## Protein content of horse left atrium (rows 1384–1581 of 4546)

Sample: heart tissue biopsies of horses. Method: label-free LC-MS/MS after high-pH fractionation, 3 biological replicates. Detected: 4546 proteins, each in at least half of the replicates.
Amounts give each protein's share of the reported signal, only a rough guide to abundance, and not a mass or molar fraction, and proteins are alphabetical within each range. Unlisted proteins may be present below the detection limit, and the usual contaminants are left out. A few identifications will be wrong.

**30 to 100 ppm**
- ABCE1, ATP-binding cassette, sub-family E (OABP), member 1
- ABHD16A, abhydrolase domain containing 16A
- ADCY5, adenylate cyclase 5
- ADPRHL2, ADP-ribosylhydrolase like 2
- AFDN, myeloid/lymphoid or mixed-lineage leukemia (trithorax homolog, Drosophila)
- AKAP1, A kinase (PRKA) anchor protein 1
- AKT1, v-akt murine thymoma viral oncogene homolog 1
- AP2M1, adaptor-related protein complex 2, mu 1 subunit
- APEX1, APEX nuclease (multifunctional DNA repair enzyme) 1
- APP, amyloid beta (A4) precursor protein
- ARL8B, ADP-ribosylation factor-like 8B
- ASAH1, N-acylsphingosine amidohydrolase (acid ceramidase) 1
- BLMH, bleomycin hydrolase
- BPGM, 2,3-bisphosphoglycerate mutase
- C2, complement component 2
- C7, complement component 7
- CACNA1C, calcium channel, voltage-dependent, L type, alpha 1C subunit
- CACYBP, Uncharacterized protein
- CISD2, CDGSH iron sulfur domain 2
- COMT, Equus caballus catechol-O-methyltransferase (COMT), transcript variant MB-COMT, mRNA.
- COPB1, coatomer protein complex, subunit beta 1
- COPS8, COP9 signalosome subunit 8
- CPNE1, Equus caballus copine I (CPNE1), mRNA.
- CRYL1, crystallin, lambda 1
- CSDC2, cold shock domain containing C2, RNA binding
- CSPG4, chondroitin sulfate proteoglycan 4
- CUL1, cullin 1
- CXADR, Uncharacterized protein
- D2HGDH, D-2-hydroxyglutarate dehydrogenase
- DDX3X, DEAD (Asp-Glu-Ala-Asp) box helicase 3, X-linked
- DDX6, DEAD (Asp-Glu-Ala-Asp) box helicase 6
- DLG1, discs, large homolog 1 (Drosophila)
- DNAJA3, DnaJ (Hsp40) homolog, subfamily A, member 3
- DNAJC19, DnaJ (Hsp40) homolog, subfamily C, member 19
- DST, dystonin
- DYNC1I1, dynein, cytoplasmic 1, intermediate chain 1
- EDF1, endothelial differentiation-related factor 1
- EIF2A, eukaryotic translation initiation factor 2A, 65kDa
- EIF3D, eukaryotic translation initiation factor 3, subunit D
- EIF3G, eukaryotic translation initiation factor 3, subunit G
- EIF3L, eukaryotic translation initiation factor 3, subunit L
- EIF5, eukaryotic translation initiation factor 5
- ENOPH1, enolase-phosphatase 1
- ENSECAG00000000680, Uncharacterized protein
- ENSECAG00000003823, Uncharacterized protein
- ENSECAG00000004449, Uncharacterized protein
- ENSECAG00000006792, MACRO domain containing 1
- ENSECAG00000010711, Uncharacterized protein
- ENSECAG00000013303, Uncharacterized protein
- ENSECAG00000014923, Uncharacterized protein
- ENSECAG00000021750, Uncharacterized protein
- ENSECAG00000023017, Uncharacterized protein
- ENSECAG00000024902, Uncharacterized protein
- EPDR1, ependymin related 1
- FAM120A, family with sequence similarity 120A
- FAM129B, family with sequence similarity 129, member B
- FBLN5, fibulin 5
- FGGY, FGGY carbohydrate kinase domain containing
- FSD2, fibronectin type III and SPRY domain containing 2
- GALK1, galactokinase 1
- GLS, glutaminase
- GLS2, glutaminase 2 (liver, mitochondrial)
- GMPR, guanosine monophosphate reductase
- GNG5, guanine nucleotide binding protein (G protein), gamma 5
- GOLGA4, golgin A4
- GRSF1, G-rich RNA sequence binding factor 1
- GSPT1, G1 to S phase transition 1
- GSS, glutathione synthetase
- HDGF, hepatoma-derived growth factor
- HEBP2, heme binding protein 2
- HERC4, HECT and RLD domain containing E3 ubiquitin protein ligase 4
- HMBS, hydroxymethylbilane synthase
- HNRNPH3, heterogeneous nuclear ribonucleoprotein H3 (2H9)
- HOMER1, homer homolog 1 (Drosophila)
- HSD17B12, hydroxysteroid (17-beta) dehydrogenase 12
- HSPA12B, heat shock 70kD protein 12B
- HTRA2, HtrA serine peptidase 2
- IAH1, isoamyl acetate-hydrolyzing esterase 1 homolog (S. cerevisiae)
- IBA57, IBA57, iron-sulfur cluster assembly homolog (S. cerevisiae)
- ISCA2, iron-sulfur cluster assembly 2
- ITGA6, integrin, alpha 6
- KIAA0368
- KYAT3, cysteine conjugate-beta lyase 2
- LACTB2, lactamase, beta 2
- LAMTOR3, late endosomal/lysosomal adaptor, MAPK and MTOR activator 3
- LARS, leucyl-tRNA synthetase
- LIN7C, lin-7 homolog C (C. elegans)
- LMO7, LIM domain 7
- LNPK
- LRRC20, leucine rich repeat containing 20
- LYPLAL1, lysophospholipase-like 1
- MANF, mesencephalic astrocyte-derived neurotrophic factor
- MAP1LC3A, microtubule-associated protein 1 light chain 3 alpha
- MAP7D1, MAP7 domain containing 1
- MAT2A, methionine adenosyltransferase II, alpha
- MCAM, melanoma cell adhesion molecule
- ME1, Malic enzyme
- MFGE8, milk fat globule-EGF factor 8 protein
- MGLL, monoglyceride lipase
- MIEN1, migration and invasion enhancer 1
- MOV10, Mov10 RISC complex RNA helicase
- MPP1, membrane protein, palmitoylated 1, 55kDa
- MPP7, membrane protein, palmitoylated 7 (MAGUK p55 subfamily member 7)
- MRPL37, mitochondrial ribosomal protein L37
- MRPS23, mitochondrial ribosomal protein S23
- MRPS5, mitochondrial ribosomal protein S5
- MSRB2, methionine sulfoxide reductase B2
- MSRB3, methionine sulfoxide reductase B3
- MT-ND5, NADH-ubiquinone oxidoreductase chain 5
- MTX1, metaxin 1
- MYO1C, myosin IC
- MYOC, myocilin, trabecular meshwork inducible glucocorticoid response
- MYOZ2, myozenin 2
- NACA, nascent polypeptide-associated complex alpha subunit
- NBAS, neuroblastoma amplified sequence
- NEK7, NIMA-related kinase 7
- NIPSNAP1, nipsnap homolog 1 (C. elegans)
- NRBP1, nuclear receptor binding protein 1
- NT5C3A, 5-nucleotidase, cytosolic IIIA
- NUDT5, nudix (nucleoside diphosphate linked moiety X)-type motif 5
- OAT, ornithine aminotransferase
- OGT, Uncharacterized protein
- OPA3, optic atrophy 3 (autosomal recessive, with chorea and spastic paraplegia)
- OPTN, optineurin
- OSBP, oxysterol binding protein
- PACS1, phosphofurin acidic cluster sorting protein 1
- PACSIN2, protein kinase C and casein kinase substrate in neurons 2
- PDAP1, PDGFA associated protein 1
- PDE1C, phosphodiesterase 1C, calmodulin-dependent 70kDa
- PDP1, pyruvate dehyrogenase phosphatase catalytic subunit 1
- PFDN6, prefoldin subunit 6
- PKP2, plakophilin 2
- PLIN1, perilipin 1
- POFUT1, protein O-fucosyltransferase 1
- POLDIP2, polymerase (DNA-directed), delta interacting protein 2
- PPIL3, Peptidyl-prolyl cis-trans isomerase
- PRKRA, protein kinase, interferon-inducible double stranded RNA dependent activator
- PROB1, proline-rich basic protein 1
- PRUNE1, prune exopolyphosphatase
- PSMA8, proteasome (prosome, macropain) subunit, alpha type, 8
- PSMD6, proteasome (prosome, macropain) 26S subunit, non-ATPase, 6
- PTPN23, protein tyrosine phosphatase, non-receptor type 23
- RAB18, Uncharacterized protein
- RAB1B, RAB1B, member RAS oncogene family
- RALA, v-ral simian leukemia viral oncogene homolog A (ras related)
- RALB, v-ral simian leukemia viral oncogene homolog B
- RANBP1, RAN binding protein 1
- RPL29, ribosomal protein L29
- RPS10, ribosomal protein S10
- RPS23, ribosomal protein S23
- RPS26, Equus caballus ribosomal protein S26 (RPS26), mRNA.
- RRAS2, related RAS viral (r-ras) oncogene homolog 2
- RRBP1, ribosome binding protein 1
- SCAMP1, secretory carrier membrane protein 1
- SCP2, sterol carrier protein 2
- SEC22B, SEC22 vesicle trafficking protein homolog B (S. cerevisiae) (gene/pseudogene)
- SERPINA3, Uncharacterized protein
- SH3GLB1, SH3-domain GRB2-like endophilin B1
- SHMT2, serine hydroxymethyltransferase 2 (mitochondrial)
- SLC12A7, solute carrier family 12 (potassium/chloride transporter), member 7
- SLC27A1, solute carrier family 27 (fatty acid transporter), member 1
- SLK, STE20-like kinase
- SORD, sorbitol dehydrogenase
- SRSF1, Equus caballus serine/arginine-rich splicing factor 1 (SRSF1), mRNA.
- SRSF7, serine/arginine-rich splicing factor 7
- SSB, Lupus La protein-like protein
- STX4, syntaxin 4
- STX7, syntaxin 7
- STXBP1, syntaxin binding protein 1
- SUMO2, small ubiquitin-like modifier 4
- SURF1, surfeit 1
- SYNCRIP, synaptotagmin binding, cytoplasmic RNA interacting protein
- TANGO2, transport and golgi organization 2 homolog (Drosophila)
- TBCB, tubulin folding cofactor B
- THNSL1, threonine synthase-like 1 (S. cerevisiae)
- TIMM10, translocase of inner mitochondrial membrane 10 homolog (yeast)
- TIPRL, TOR signaling pathway regulator
- TMEM126A, transmembrane protein 126A
- TMEM43, Uncharacterized protein
- TMLHE, trimethyllysine hydroxylase, epsilon
- TPPP, tubulin polymerization promoting protein
- TRAK1, trafficking protein, kinesin binding 1
- TRIAP1, TP53-regulated inhibitor of apoptosis 1-like protein
- TRIM55, tripartite motif containing 55
- TRIP10, thyroid hormone receptor interactor 10
- TSG101, tumor susceptibility 101
- TXLNG, taxilin gamma
- TXNL1, thioredoxin-like 1
- UBE3A, ubiquitin protein ligase E3A
- USP47, ubiquitin specific peptidase 47
- USP9X, ubiquitin specific peptidase 9, X-linked
- VARS, valyl-tRNA synthetase
- VASP, vasodilator-stimulated phosphoprotein
- VPS25, vacuolar protein sorting 25 homolog (S. cerevisiae)
- VPS35, vacuolar protein sorting 35 homolog (S. cerevisiae)
- VTA1, vesicle (multivesicular body) trafficking 1
- WARS2, tryptophanyl tRNA synthetase 2, mitochondrial
- WASHC3, coiled-coil domain containing 53